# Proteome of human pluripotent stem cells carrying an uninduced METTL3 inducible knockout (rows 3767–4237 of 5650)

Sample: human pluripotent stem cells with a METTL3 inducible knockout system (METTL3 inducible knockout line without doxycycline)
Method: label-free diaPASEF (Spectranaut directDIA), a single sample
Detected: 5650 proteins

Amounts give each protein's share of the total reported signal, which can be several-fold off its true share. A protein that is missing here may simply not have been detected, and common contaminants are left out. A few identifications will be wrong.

| gene | protein | share (ppm) |
| --- | --- | --- |
| RAB8B | Ras-related protein Rab-8B | 29 |
| TAF6 | Transcription initiation factor TFIID subunit 6 | 29 |
| PNPLA6 | Patatin-like phospholipase domain-containing protein 6 | 29 |
| VAMP7 | Vesicle-associated membrane protein 7 | 28 |
| ADGRL2 | Adhesion G protein-coupled receptor L2 | 28 |
| MCM3AP | Germinal-center associated nuclear protein | 28 |
| PRMT6 | Protein arginine N-methyltransferase 6 | 28 |
| PPM1F | Protein phosphatase 1F | 28 |
| PDP2 | [Pyruvate dehydrogenase [acetyl-transferring]]-phosphatase 2, mitochondrial | 28 |
| NSUN4 | 5-cytosine rRNA methyltransferase NSUN4 | 28 |
| FNTB | Protein farnesyltransferase subunit beta | 28 |
| SCAF1 | Splicing factor, arginine/serine-rich 19 | 28 |
| SCAMP2 | Secretory carrier-associated membrane protein 2 | 28 |
| PSMD10 | 26S proteasome non-ATPase regulatory subunit 10 | 28 |
| SLC38A2 | Sodium-coupled neutral amino acid symporter 2 | 28 |
| AKT1S1 | Proline-rich AKT1 substrate 1 | 28 |
| CYP20A1 | Cytochrome P450 20A1 | 28 |
| INTS1 | Integrator complex subunit 1 | 28 |
| MTMR2 | Phosphatidylinositol-3,5-bisphosphate 3-phosphatase MTMR2 | 28 |
| TAF5 | Transcription initiation factor TFIID subunit 5 | 28 |
| SHC1 | SHC-transforming protein 1 | 28 |
| EXOC1 | Exocyst complex component 1 | 28 |
| LDB1 | LIM domain-binding protein 1 | 28 |
| CDK5RAP1 | Mitochondrial tRNA methylthiotransferase CDK5RAP1 | 28 |
| UPF2 | Regulator of nonsense transcripts 2 | 28 |
| ACBD6 | Acyl-CoA-binding domain-containing protein 6 | 28 |
| MMGT1 | ER membrane protein complex subunit 5 | 28 |
| PTAR1 | Protein prenyltransferase alpha subunit repeat-containing protein 1 | 28 |
| NCAPG2 | Condensin-2 complex subunit G2 | 28 |
| COG8 | Conserved oligomeric Golgi complex subunit 8 | 28 |
| ARHGEF1 | Rho guanine nucleotide exchange factor 1 | 28 |
| MRM1 | rRNA methyltransferase 1, mitochondrial | 28 |
| TM9SF1 | Transmembrane 9 superfamily member 1 | 28 |
| RBM6 | RNA-binding protein 6 | 28 |
| OTUD4 | OTU domain-containing protein 4 | 28 |
| CDC26 | Anaphase-promoting complex subunit CDC26 | 28 |
| QRSL1 | Glutamyl-tRNA(Gln) amidotransferase subunit A, mitochondrial | 28 |
| AARSD1 | Alanyl-tRNA editing protein Aarsd1 | 28 |
| ZNF451 | E3 SUMO-protein ligase ZNF451 | 28 |
| FMR1 | Fragile X messenger ribonucleoprotein 1 | 28 |
| ALKBH2 | DNA oxidative demethylase ALKBH2 | 28 |
| ZNF146 | Zinc finger protein OZF | 28 |
| GXYLT1 | Glucoside xylosyltransferase 1 | 28 |
| DCTD | Deoxycytidylate deaminase | 28 |
| MFF | Mitochondrial fission factor | 28 |
| RNF7 | RING-box protein 2 | 28 |
| COQ8A | Atypical kinase COQ8A, mitochondrial | 28 |
| CHID1 | Chitinase domain-containing protein 1 | 28 |
| ACSL1 | Long-chain-fatty-acid--CoA ligase 1 | 28 |
| PDXP | Chronophin | 28 |
| SETX | Probable helicase senataxin | 28 |
| CCDC137 | Coiled-coil domain-containing protein 137 | 28 |
| DNAJC17 | DnaJ homolog subfamily C member 17 | 28 |
| CD200 | OX-2 membrane glycoprotein | 28 |
| PSMG4 | Proteasome assembly chaperone 4 | 28 |
| DMAC2L | ATP synthase subunit s, mitochondrial | 28 |
| LARP7 | La-related protein 7 | 28 |
| B4GALT4 | Beta-1,4-galactosyltransferase 4 | 28 |
| MRPS30 | Large ribosomal subunit protein mL65 | 28 |
| DNAJC21 | DnaJ homolog subfamily C member 21 | 28 |
| NOP53 | Ribosome biogenesis protein NOP53 | 28 |
| MMP14 | Matrix metalloproteinase-14 | 28 |
| PDCD4 | Programmed cell death protein 4 | 28 |
| ASAH1 | Acid ceramidase | 28 |
| CDC16 | Cell division cycle protein 16 homolog | 28 |
| KIF4A | Chromosome-associated kinesin KIF4A | 27 |
| FANCI | Fanconi anemia group I protein | 27 |
| ADAM17 | Disintegrin and metalloproteinase domain-containing protein 17 | 27 |
| RGPD4 | RanBP2-like and GRIP domain-containing protein 4 | 27 |
| SCLY | Selenocysteine lyase | 27 |
| CASP6 | Caspase-6 | 27 |
| WRAP53 | Telomerase Cajal body protein 1 | 27 |
| ZFP36L1 | mRNA decay activator protein ZFP36L1 | 27 |
| TTI1 | TELO2-interacting protein 1 homolog | 27 |
| INPP5B | Type II inositol 1,4,5-trisphosphate 5-phosphatase | 27 |
| STX5 | Syntaxin-5 | 27 |
| JMJD6 | Bifunctional arginine demethylase and lysyl-hydroxylase JMJD6 | 27 |
| FSTL1 | Follistatin-related protein 1 | 27 |
| FIBP | Acidic fibroblast growth factor intracellular-binding protein | 27 |
| PML | Protein PML | 27 |
| CARS2 | Probable cysteine--tRNA ligase, mitochondrial | 27 |
| BRCC3 | Lys-63-specific deubiquitinase BRCC36 | 27 |
| STAMBP | STAM-binding protein | 27 |
| HIGD2A | HIG1 domain family member 2A, mitochondrial | 27 |
| TTC9C | Tetratricopeptide repeat protein 9C | 27 |
| NFXL1 | NF-X1-type zinc finger protein NFXL1 | 27 |
| HAUS6 | HAUS augmin-like complex subunit 6 | 27 |
| EIF2B2 | Translation initiation factor eIF2B subunit beta | 27 |
| TRIM25 | E3 ubiquitin/ISG15 ligase TRIM25 | 27 |
| MYD88 | Myeloid differentiation primary response protein MyD88 | 27 |
| FABP3 | Fatty acid-binding protein, heart | 27 |
| TCEAL5 | Transcription elongation factor A protein-like 5 | 27 |
| MID1IP1 | Mid1-interacting protein 1 | 27 |
| DECR2 | Peroxisomal 2,4-dienoyl-CoA reductase [(3E)-enoyl-CoA-producing] | 27 |
| TGIF1 | Homeobox protein TGIF1 | 27 |
| SLC16A3 | Monocarboxylate transporter 4 | 27 |
| TAOK1 | Serine/threonine-protein kinase TAO1 | 27 |
| NRF1 | Nuclear respiratory factor 1 | 27 |
| CDK4 | Cyclin-dependent kinase 4 | 27 |
| DCAF8 | DDB1- and CUL4-associated factor 8 | 27 |
| IMPA2 | Inositol monophosphatase 2 | 27 |
| TAF9 | Transcription initiation factor TFIID subunit 9 | 27 |
| TTF2 | Transcription termination factor 2 | 27 |
| TIMMDC1 | Complex I assembly factor TIMMDC1, mitochondrial | 27 |
| TPST2 | Protein-tyrosine sulfotransferase 2 | 27 |
| TCF7L1 | Transcription factor 7-like 1 | 27 |
| ARHGEF10 | Rho guanine nucleotide exchange factor 10 | 27 |
| USP4 | Ubiquitin carboxyl-terminal hydrolase 4 | 27 |
| WASHC2A | WASH complex subunit 2A | 27 |
| SNRNP27 | U4/U6.U5 small nuclear ribonucleoprotein 27 kDa protein | 27 |
| TMEM87A | Transmembrane protein 87A | 27 |
| STX8 | Syntaxin-8 | 27 |
| STK35 | Serine/threonine-protein kinase 35 | 27 |
| KIF5A | Kinesin heavy chain isoform 5A | 27 |
| MLLT1 | Protein ENL | 27 |
| INTS14 | Integrator complex subunit 14 | 27 |
| TTC5 | Tetratricopeptide repeat protein 5 | 27 |
| SSBP3 | Single-stranded DNA-binding protein 3 | 27 |
| L3HYPDH | Trans-3-hydroxy-L-proline dehydratase | 27 |
| RABEPK | Rab9 effector protein with kelch motifs | 27 |
| MPP1 | 55 kDa erythrocyte membrane protein | 27 |
| SERPINB1 | Leukocyte elastase inhibitor | 27 |
| PDCL | Phosducin-like protein | 26 |
| CAMLG | Guided entry of tail-anchored proteins factor CAMLG | 26 |
| CNTNAP3B/CNTNAP3 | Contactin-associated protein-like 3B | 26 |
| RANGRF | Ran guanine nucleotide release factor | 26 |
| ANAPC2 | Anaphase-promoting complex subunit 2 | 26 |
| ALKBH1 | Nucleic acid dioxygenase ALKBH1 | 26 |
| ANK3 | Ankyrin-3 | 26 |
| COG2 | Conserved oligomeric Golgi complex subunit 2 | 26 |
| TUBGCP2 | Gamma-tubulin complex component 2 | 26 |
| H6PD | GDH/6PGL endoplasmic bifunctional protein | 26 |
| NSMCE4A | Non-structural maintenance of chromosomes element 4 homolog A | 26 |
| CDC42BPB | Serine/threonine-protein kinase MRCK beta | 26 |
| SINHCAF | SIN3-HDAC complex-associated factor | 26 |
| PLS1 | Plastin-1 | 26 |
| LAD1 | Ladinin-1 | 26 |
| ARFGEF2 | Brefeldin A-inhibited guanine nucleotide-exchange protein 2 | 26 |
| PPFIA1 | Liprin-alpha-1 | 26 |
| PHRF1 | PHD and RING finger domain-containing protein 1 | 26 |
| TLN2 | Talin-2 | 26 |
| BRWD1 | Bromodomain and WD repeat-containing protein 1 | 26 |
| RNF113A | E3 ubiquitin-protein ligase RNF113A | 26 |
| CACNA2D2 | Voltage-dependent calcium channel subunit alpha-2/delta-2 | 26 |
| RPS6KB1 | Ribosomal protein S6 kinase beta-1 | 26 |
| GPHN | Gephyrin | 26 |
| EEF1A2 | Elongation factor 1-alpha 2 | 26 |
| EEF1AKMT2 | EEF1A lysine methyltransferase 2 | 26 |
| POFUT2 | GDP-fucose protein O-fucosyltransferase 2 | 26 |
| KCTD12 | BTB/POZ domain-containing protein KCTD12 | 26 |
| EXOG | Nuclease EXOG, mitochondrial | 26 |
| BRI3BP | BRI3-binding protein | 26 |
| TMEM126A | Transmembrane protein 126A | 26 |
| IBA57 | Iron-sulfur cluster assembly factor IBA57, mitochondrial | 26 |
| RNF213 | E3 ubiquitin-protein ligase RNF213 | 26 |
| DHX8 | ATP-dependent RNA helicase DHX8 | 26 |
| FN3KRP | Ketosamine-3-kinase | 26 |
| PDZD11 | PDZ domain-containing protein 11 | 26 |
| TXNDC15 | Thioredoxin domain-containing protein 15 | 26 |
| SIRT5 | NAD-dependent protein deacylase sirtuin-5, mitochondrial | 26 |
| RTF2 | Replication termination factor 2 | 26 |
| GON7 | EKC/KEOPS complex subunit GON7 | 26 |
| INPPL1 | Phosphatidylinositol 3,4,5-trisphosphate 5-phosphatase 2 | 26 |
| MBNL1 | Muscleblind-like protein 1 | 26 |
| TWF1 | Twinfilin-1 | 26 |
| YRDC | Threonylcarbamoyl-AMP synthase | 26 |
| MAP2K2 | Dual specificity mitogen-activated protein kinase kinase 2 | 26 |
| ITPR3 | Inositol 1,4,5-trisphosphate-gated calcium channel ITPR3 | 26 |
| APLP2 | Amyloid beta precursor like protein 2 | 26 |
| AKT1 | RAC-alpha serine/threonine-protein kinase | 26 |
| RAD18 | E3 ubiquitin-protein ligase RAD18 | 26 |
| YBX2 | Y-box-binding protein 2 | 26 |
| NDRG3 | Protein NDRG3 | 26 |
| NDUFA11 | NADH dehydrogenase [ubiquinone] 1 alpha subcomplex subunit 11 | 26 |
| AGTPBP1 | Cytosolic carboxypeptidase 1 | 26 |
| RNF138 | E3 ubiquitin-protein ligase RNF138 | 26 |
| NSD1 | Histone-lysine N-methyltransferase, H3 lysine-36 specific | 26 |
| KDM5C | Lysine-specific demethylase 5C | 26 |
| GSTZ1 | Maleylacetoacetate isomerase | 26 |
| UBE3C | Ubiquitin-protein ligase E3C | 26 |
| GOLGA4 | Golgin subfamily A member 4 | 26 |
| SLK | STE20-like serine/threonine-protein kinase | 26 |
| MPRIP | Myosin phosphatase Rho-interacting protein | 26 |
| MRGBP | MRG/MORF4L-binding protein | 26 |
| DYNLT1 | Dynein light chain Tctex-type 1 | 26 |
| PBX2 | Pre-B-cell leukemia transcription factor 2 | 26 |
| CTH | Cystathionine gamma-lyase | 26 |
| TEFM | Transcription elongation factor, mitochondrial | 26 |
| RPTOR | Regulatory-associated protein of mTOR | 26 |
| TBC1D4 | TBC1 domain family member 4 | 26 |
| ME1 | NADP-dependent malic enzyme | 26 |
| PARD6B | Partitioning defective 6 homolog beta | 26 |
| KNSTRN | Small kinetochore-associated protein | 26 |
| CALB1 | Calbindin | 26 |
| STAG1 | Cohesin subunit SA-1 | 26 |
| MID1 | E3 ubiquitin-protein ligase Midline-1 | 26 |
| POGLUT2 | Protein O-glucosyltransferase 2 | 26 |
| CNOT10 | CCR4-NOT transcription complex subunit 10 | 26 |
| MAP1A | Microtubule-associated protein 1A | 26 |
| SPR | Sepiapterin reductase | 26 |
| NECAP1 | Adaptin ear-binding coat-associated protein 1 | 26 |
| PTDSS2 | Phosphatidylserine synthase 2 | 25 |
| MAP2K3 | Dual specificity mitogen-activated protein kinase kinase 3 | 25 |
| FECH | Ferrochelatase, mitochondrial | 25 |
| ARPIN | Arpin | 25 |
| CAMK1 | Calcium/calmodulin-dependent protein kinase type 1 | 25 |
| PKN2 | Serine/threonine-protein kinase N2 | 25 |
| PRKACB | cAMP-dependent protein kinase catalytic subunit beta | 25 |
| ZCCHC9 | Zinc finger CCHC domain-containing protein 9 | 25 |
| UGGT2 | UDP-glucose:glycoprotein glucosyltransferase 2 | 25 |
| RPIA | Ribose-5-phosphate isomerase | 25 |
| YIPF5 | Protein YIPF5 | 25 |
| ABCB10 | ATP-binding cassette sub-family B member 10, mitochondrial | 25 |
| SLAIN2 | SLAIN motif-containing protein 2 | 25 |
| PRRC2B | Protein PRRC2B | 25 |
| AUTS2 | Autism susceptibility gene 2 protein | 25 |
| NCBP2AS2 | Protein NCBP2AS2 | 25 |
| NDUFAF7 | Protein arginine methyltransferase NDUFAF7, mitochondrial | 25 |
| RAB11FIP1 | Rab11 family-interacting protein 1 | 25 |
| RBM33 | RNA-binding protein 33 | 25 |
| OSBPL11 | Oxysterol-binding protein-related protein 11 | 25 |
| ATXN3 | Ataxin-3 | 25 |
| TIMELESS | Protein timeless homolog | 25 |
| PRR14L | Protein PRR14L | 25 |
| LIMD1 | LIM domain-containing protein 1 | 25 |
| SQSTM1 | Sequestosome-1 | 25 |
| RANBP10 | Ran-binding protein 10 | 25 |
| ACTR5 | Actin-related protein 5 | 25 |
| NCS1 | Neuronal calcium sensor 1 | 25 |
| KHDC4 | KH homology domain-containing protein 4 | 25 |
| MAU2 | MAU2 chromatid cohesion factor homolog | 25 |
| POP4 | Ribonuclease P protein subunit p29 | 25 |
| TDP1 | Tyrosyl-DNA phosphodiesterase 1 | 25 |
| GOLGA7 | Golgin subfamily A member 7 | 25 |
| RABL3 | Rab-like protein 3 | 25 |
| GPATCH8 | G patch domain-containing protein 8 | 25 |
| RP2 | Protein XRP2 | 25 |
| MEAK7 | MTOR-associated protein MEAK7 | 25 |
| CYB5R1 | NADH-cytochrome b5 reductase 1 | 25 |
| CTU2 | Cytoplasmic tRNA 2-thiolation protein 2 | 25 |
| MAPKAP1 | Target of rapamycin complex 2 subunit MAPKAP1 | 25 |
| PTGR2 | Prostaglandin reductase 2 | 25 |
| USP36 | Ubiquitin carboxyl-terminal hydrolase 36 | 25 |
| MTR | Methionine synthase | 25 |
| TLK2 | Serine/threonine-protein kinase tousled-like 2 | 25 |
| ETNK1 | Ethanolamine kinase 1 | 25 |
| BCS1L | Mitochondrial chaperone BCS1 | 25 |
| GULP1 | PTB domain-containing engulfment adapter protein 1 | 25 |
| VPS35L | VPS35 endosomal protein-sorting factor-like | 25 |
| CRAT | Carnitine O-acetyltransferase | 25 |
| NR2F6 | Nuclear receptor subfamily 2 group F member 6 | 25 |
| TUBGCP3 | Gamma-tubulin complex component 3 | 25 |
| REEP6 | Receptor expression-enhancing protein 6 | 25 |
| RANBP6 | Ran-binding protein 6 | 25 |
| CD44 | CD44 antigen | 25 |
| AKAP8L | A-kinase anchor protein 8-like | 25 |
| MOV10 | Helicase MOV-10 | 25 |
| ZNF830 | Zinc finger protein 830 | 25 |
| MAP2K7 | Dual specificity mitogen-activated protein kinase kinase 7 | 25 |
| ZNF106 | Zinc finger protein 106 | 25 |
| HIRA | Protein HIRA | 25 |
| CCDC127 | Coiled-coil domain-containing protein 127 | 25 |
| AP1G2 | AP-1 complex subunit gamma-like 2 | 24 |
| NME7 | Nucleoside diphosphate kinase homolog 7 | 24 |
| GSDMD | Gasdermin-D | 24 |
| STX3 | Syntaxin-3 | 24 |
| HSCB | Iron-sulfur cluster co-chaperone protein HscB | 24 |
| GLUL | Glutamine synthetase | 24 |
| GM2A | Ganglioside GM2 activator | 24 |
| RETREG3 | Reticulophagy regulator 3 | 24 |
| BRMS1 | Breast cancer metastasis-suppressor 1 | 24 |
| PHPT1 | 14 kDa phosphohistidine phosphatase | 24 |
| RAB4A | Ras-related protein Rab-4A | 24 |
| SPAST | Spastin | 24 |
| BORCS5 | BLOC-1-related complex subunit 5 | 24 |
| TWSG1 | Twisted gastrulation protein homolog 1 | 24 |
| ENDOG | Endonuclease G, mitochondrial | 24 |
| VPS11 | Vacuolar protein sorting-associated protein 11 homolog | 24 |
| C14orf119 | Uncharacterized protein C14orf119 | 24 |
| EXD2 | Exonuclease 3'-5' domain-containing protein 2 | 24 |
| CHD2 | Chromodomain-helicase-DNA-binding protein 2 | 24 |
| CETN3 | Centrin-3 | 24 |
| ATG4B | Cysteine protease ATG4B | 24 |
| BLM | RecQ-like DNA helicase BLM | 24 |
| VCAM1 | Vascular cell adhesion protein 1 | 24 |
| ELMOD2 | ELMO domain-containing protein 2 | 24 |
| MRPL55 | Large ribosomal subunit protein mL55 | 24 |
| PKD2 | Polycystin-2 | 24 |
| ASCC2 | Activating signal cointegrator 1 complex subunit 2 | 24 |
| MAN1B1 | Endoplasmic reticulum mannosyl-oligosaccharide 1,2-alpha-mannosidase | 24 |
| ST6GAL1 | Beta-galactoside alpha-2,6-sialyltransferase 1 | 24 |
| RENBP | N-acylglucosamine 2-epimerase | 24 |
| ALG3 | Dol-P-Man:Man(5)GlcNAc(2)-PP-Dol alpha-1,3-mannosyltransferase | 24 |
| ASDURF | ASNSD1 upstream open reading frame protein | 24 |
| OSBPL10 | Oxysterol-binding protein-related protein 10 | 24 |
| MRPL33 | Large ribosomal subunit protein bL33m | 24 |
| SLBP | Histone RNA hairpin-binding protein | 24 |
| FAM210A | Protein FAM210A | 24 |
| TBC1D17 | TBC1 domain family member 17 | 24 |
| PDF | Peptide deformylase, mitochondrial | 24 |
| LYPLAL1 | Lysophospholipase-like protein 1 | 24 |
| YBEY | Endoribonuclease YbeY | 24 |
| ECD | Protein ecdysoneless homolog | 24 |
| CD320 | CD320 antigen | 24 |
| TBL1XR1 | F-box-like/WD repeat-containing protein TBL1XR1 | 24 |
| RANBP9 | Ran-binding protein 9 | 24 |
| GNE | Bifunctional UDP-N-acetylglucosamine 2-epimerase/N-acetylmannosamine kinase | 24 |
| DPCD | Protein DPCD | 24 |
| CKAP2 | Cytoskeleton-associated protein 2 | 24 |
| NT5C3B | 7-methylguanosine phosphate-specific 5'-nucleotidase | 24 |
| RER1 | Protein RER1 | 24 |
| NXT1 | NTF2-related export protein 1 | 24 |
| COMMD4 | COMM domain-containing protein 4 | 24 |
| PEX5 | Peroxisomal targeting signal 1 receptor | 24 |
| PAPSS2 | Bifunctional 3'-phosphoadenosine 5'-phosphosulfate synthase 2 | 24 |
| SIPA1 | Signal-induced proliferation-associated protein 1 | 24 |
| FBXL12 | F-box/LRR-repeat protein 12 | 24 |
| NT5DC3 | 5'-nucleotidase domain-containing protein 3 | 24 |
| TRIM21 | E3 ubiquitin-protein ligase TRIM21 | 24 |
| MYO9B | Unconventional myosin-IXb | 24 |
| TYW3 | tRNA wybutosine-synthesizing protein 3 homolog | 24 |
| ZNF593 | Zinc finger protein 593 | 24 |
| NQO2 | Ribosyldihydronicotinamide dehydrogenase [quinone] | 24 |
| MIER1 | Mesoderm induction early response protein 1 | 24 |
| PMM1 | Phosphomannomutase 1 | 24 |
| FTSJ1 | tRNA (cytidine(32)/guanosine(34)-2'-O)-methyltransferase | 24 |
| BRD1 | Bromodomain-containing protein 1 | 24 |
| KIF21A | Kinesin-like protein KIF21A | 24 |
| HEATR6 | HEAT repeat-containing protein 6 | 24 |
| EPHB4 | Ephrin type-B receptor 4 | 24 |
| CCDC14 | Coiled-coil domain-containing protein 14 | 24 |
| DEGS1 | Sphingolipid delta(4)-desaturase DES1 | 24 |
| SRCAP | Helicase SRCAP | 24 |
| PARG | Poly(ADP-ribose) glycohydrolase | 24 |
| CENPH | Centromere protein H | 24 |
| PASK | PAS domain-containing serine/threonine-protein kinase | 24 |
| CREBBP | CREB-binding protein | 24 |
| USP32 | Ubiquitin carboxyl-terminal hydrolase 32 | 24 |
| PARP2 | Poly [ADP-ribose] polymerase 2 | 24 |
| VPS51 | Vacuolar protein sorting-associated protein 51 homolog | 24 |
| OIP5 | Protein Mis18-beta | 24 |
| SYT6 | Synaptotagmin-6 | 23 |
| GGCX | Vitamin K-dependent gamma-carboxylase | 23 |
| SMIM12 | Small integral membrane protein 12 | 23 |
| RAI14 | Ankycorbin | 23 |
| GGPS1 | Geranylgeranyl pyrophosphate synthase | 23 |
| GTF2A2 | Transcription initiation factor IIA subunit 2 | 23 |
| UBAC1 | Ubiquitin-associated domain-containing protein 1 | 23 |
| PTPN9 | Tyrosine-protein phosphatase non-receptor type 9 | 23 |
| ACTR8 | Actin-related protein 8 | 23 |
| CPS1 | Carbamoyl-phosphate synthase [ammonia], mitochondrial | 23 |
| TIMM10B | Mitochondrial import inner membrane translocase subunit Tim10 B | 23 |
| TFDP1 | Transcription factor Dp-1 | 23 |
| BGN | Biglycan | 23 |
| CEP43 | Centrosomal protein 43 | 23 |
| PAXX | Protein PAXX | 23 |
| OXNAD1 | Oxidoreductase NAD-binding domain-containing protein 1 | 23 |
| C3orf38 | Uncharacterized protein C3orf38 | 23 |
| PTP4A2 | Protein tyrosine phosphatase type IVA 2 | 23 |
| ZMIZ1 | Zinc finger MIZ domain-containing protein 1 | 23 |
| PCDHB12 | Protocadherin beta-12 | 23 |
| OBI1 | ORC ubiquitin ligase 1 | 23 |
| CTDSPL2 | CTD small phosphatase-like protein 2 | 23 |
| KLHL9 | Kelch-like protein 9 | 23 |
| ANKRD40 | Ankyrin repeat domain-containing protein 40 | 23 |
| EEA1 | Early endosome antigen 1 | 23 |
| HARS2 | Histidine--tRNA ligase, mitochondrial | 23 |
| RMI2 | RecQ-mediated genome instability protein 2 | 23 |
| LRRC8A | Volume-regulated anion channel subunit LRRC8A | 23 |
| MSI1 | RNA-binding protein Musashi homolog 1 | 23 |
| WBP4 | WW domain-binding protein 4 | 23 |
| DCTN3 | Dynactin subunit 3 | 23 |
| RBM47 | RNA-binding protein 47 | 23 |
| KIDINS220 | Kinase D-interacting substrate of 220 kDa | 23 |
| COMMD7 | COMM domain-containing protein 7 | 23 |
| C8orf33 | UPF0488 protein C8orf33 | 23 |
| PWWP2A | PWWP domain-containing protein 2A | 23 |
| CDYL | Chromodomain Y-like protein | 23 |
| TCF20 | Transcription factor 20 | 23 |
| MAN2B2 | Epididymis-specific alpha-mannosidase | 23 |
| STK3 | Serine/threonine-protein kinase 3 | 23 |
| WARS2 | Tryptophan--tRNA ligase, mitochondrial | 23 |
| BROX | BRO1 domain-containing protein BROX | 23 |
| CLCN7 | H(+)/Cl(-) exchange transporter 7 | 23 |
| ARMCX1 | Armadillo repeat-containing X-linked protein 1 | 23 |
| CWC25 | Pre-mRNA-splicing factor CWC25 homolog | 23 |
| AGRN | Agrin | 23 |
| THADA | tRNA (32-2'-O)-methyltransferase regulator THADA | 23 |
| STX4 | Syntaxin-4 | 23 |
| PPP4R1 | Serine/threonine-protein phosphatase 4 regulatory subunit 1 | 23 |
| USP24 | Ubiquitin carboxyl-terminal hydrolase 24 | 23 |
| LRIF1 | Ligand-dependent nuclear receptor-interacting factor 1 | 23 |
| TBK1 | Serine/threonine-protein kinase TBK1 | 23 |
| RNASEH1 | Ribonuclease H1 | 23 |
| PAPOLG | Poly(A) polymerase gamma | 23 |
| CDC37L1 | Hsp90 co-chaperone Cdc37-like 1 | 23 |
| CASTOR2 | Cytosolic arginine sensor for mTORC1 subunit 2 | 23 |
| DPH1 | 2-(3-amino-3-carboxypropyl)histidine synthase subunit 1 | 23 |
| COL6A1 | Collagen alpha-1(VI) chain | 23 |
| PALS1 | Protein PALS1 | 23 |
| TMEM263 | Transmembrane protein 263 | 23 |
| TJAP1 | Tight junction-associated protein 1 | 23 |
| CLIP2 | CAP-Gly domain-containing linker protein 2 | 23 |
| GRAMD1A | Protein Aster-A | 23 |
| SURF2 | Surfeit locus protein 2 | 23 |
| BLOC1S1 | Biogenesis of lysosome-related organelles complex 1 subunit 1 | 23 |
| SLC38A1 | Sodium-coupled neutral amino acid symporter 1 | 22 |
| STAT2 | Signal transducer and activator of transcription 2 | 22 |
| SYNE2 | Nesprin-2 | 22 |
| ALPG | Alkaline phosphatase, germ cell type | 22 |
| PRORP | Mitochondrial ribonuclease P catalytic subunit | 22 |
| BAIAP2L1 | BAR/IMD domain-containing adapter protein 2-like 1 | 22 |
| STAT5B | Signal transducer and activator of transcription 5B | 22 |
| OLFM2 | Noelin-2 | 22 |
| ROCK1 | Rho-associated protein kinase 1 | 22 |
| GBE1 | 1,4-alpha-glucan-branching enzyme | 22 |
| UXS1 | UDP-glucuronic acid decarboxylase 1 | 22 |
| PLA2G4A | Cytosolic phospholipase A2 | 22 |
| STX18 | Syntaxin-18 | 22 |
| LPCAT4 | Lysophospholipid acyltransferase LPCAT4 | 22 |
| MTHFR | Methylenetetrahydrofolate reductase (NADPH) | 22 |
| CTSV | Cathepsin L2 | 22 |
| CSRP1 | Cysteine and glycine-rich protein 1 | 22 |
| JMJD1C | Probable JmjC domain-containing histone demethylation protein 2C | 22 |
| BAG3 | BAG family molecular chaperone regulator 3 | 22 |
| STX6 | Syntaxin-6 | 22 |
| MTX3 | Metaxin-3 | 22 |
| PEX19 | Peroxisomal biogenesis factor 19 | 22 |
| CHAC2 | Glutathione-specific gamma-glutamylcyclotransferase 2 | 22 |
| FAM114A2 | Protein FAM114A2 | 22 |
| INTS2 | Integrator complex subunit 2 | 22 |
| ZNF724/ZNF708 | Zinc finger protein 724 | 22 |
| CDC27 | Cell division cycle protein 27 homolog | 22 |
| NDUFA7 | NADH dehydrogenase [ubiquinone] 1 alpha subcomplex subunit 7 | 22 |
| LTN1 | E3 ubiquitin-protein ligase listerin | 22 |
| SUOX | Sulfite oxidase, mitochondrial | 22 |
| TMEM177 | Transmembrane protein 177 | 22 |
| GMNN | Geminin | 22 |
| SNIP1 | Smad nuclear-interacting protein 1 | 22 |
| MTMR14 | Phosphatidylinositol-3,5-bisphosphate 3-phosphatase MTMR14 | 22 |
| ENPP1 | Ectonucleotide pyrophosphatase/phosphodiesterase family member 1 | 22 |
| SMC6 | Structural maintenance of chromosomes protein 6 | 22 |
| OTULIN | Ubiquitin thioesterase otulin | 22 |
| DYM | Dymeclin | 22 |
| MTARC1 | Mitochondrial amidoxime-reducing component 1 | 22 |
| VPS53 | Vacuolar protein sorting-associated protein 53 homolog | 22 |
| TRMT6 | tRNA (adenine(58)-N(1))-methyltransferase non-catalytic subunit TRM6 | 22 |
| RABEP2 | Rab GTPase-binding effector protein 2 | 22 |
| SKA1 | SKA complex subunit 1 | 22 |
| ATPAF2 | ATP synthase mitochondrial F1 complex assembly factor 2 | 22 |
| GK/GK3 | Glycerol kinase | 22 |
| ZFAND6 | AN1-type zinc finger protein 6 | 22 |
| MIA2 | Melanoma inhibitory activity protein 2 | 22 |
| FBXL18 | F-box/LRR-repeat protein 18 | 22 |
| TSEN15 | tRNA-splicing endonuclease subunit Sen15 | 22 |
| HMOX1 | Heme oxygenase 1 | 22 |
| NANOGP8/NANOGP1/NANOG | Homeobox protein NANOGP8 | 22 |
| CRLF3 | Cytokine receptor-like factor 3 | 22 |
| INTS8 | Integrator complex subunit 8 | 22 |
| GOLIM4 | Golgi integral membrane protein 4 | 22 |
| POLB | DNA polymerase beta | 22 |
| VPS33B | Vacuolar protein sorting-associated protein 33B | 22 |
| PTPRA | Receptor-type tyrosine-protein phosphatase alpha | 22 |
| IKBIP | Inhibitor of nuclear factor kappa-B kinase-interacting protein | 22 |
| TONSL | Tonsoku-like protein | 22 |
| ZGPAT | Zinc finger CCCH-type with G patch domain-containing protein | 22 |
| CCNL2 | Cyclin-L2 | 22 |
| LYRM2 | LYR motif-containing protein 2 | 22 |
| BLZF1 | Golgin-45 | 22 |
| PLCG2 | 1-phosphatidylinositol 4,5-bisphosphate phosphodiesterase gamma-2 | 22 |
| MAX | Protein max | 22 |